## Dglucy – D-glutamate cyclase, Rattus norvegicus [D4A9W3]

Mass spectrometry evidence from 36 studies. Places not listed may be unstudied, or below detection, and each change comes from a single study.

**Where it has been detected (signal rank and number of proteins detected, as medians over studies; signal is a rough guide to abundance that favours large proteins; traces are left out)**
* medial prefrontal cortex  rank 490 of 4500 (1 study)
* spinal cord  rank 900 of 6700 (2 studies, 300 to 1500)
* heart left ventricle  rank 660 of 3300 (4 studies, 420 to 1000)
* heart  rank 760 of 3200 (10 studies, middle half 650 to 1000)
* kidney tubules  rank 1200 of 5900 (1 study)
* kidney  rank 1400 of 6200 (4 studies, 970 to 1700)
* bone marrow mesenchymal stromal cells  rank 1700 of 7300 (1 study)
* glomerulus  rank 1800 of 6200 (1 study)
* atrial cardiomyocytes  rank 1700 of 4400 (1 study)
* submandibular gland  rank 1900 of 4700 (1 study)
* liver  rank 1800 of 4100 (5 studies, 1700 to 4900)
* trigeminal ganglion  rank 2500 of 4800 (1 study)
* cerebellar white matter  rank 2600 of 4900 (1 study)
* hippocampus  rank 3600 of 8000 (3 studies, 1400 to 4900)
* neurointermediate lobe of pituitary  rank 3400 of 7000 (1 study)
* NR8383 cells  rank 3200 of 6000 (1 study)
* frontal cortex  rank 3300 of 5800 (2 studies, 3200 to 3500)

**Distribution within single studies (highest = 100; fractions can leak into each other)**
* kidney 100, lung 25, testis 17

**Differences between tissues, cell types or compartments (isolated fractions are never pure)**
* Rattus norvegicus | tubules vs glomeruli, after ex vivo perifusion | 2.4× higher (n=3)
* Rattus norvegicus | lung vs kidney | 4.2× lower (n=4)
* Rattus norvegicus | testis vs kidney | 5.7× lower (n=4)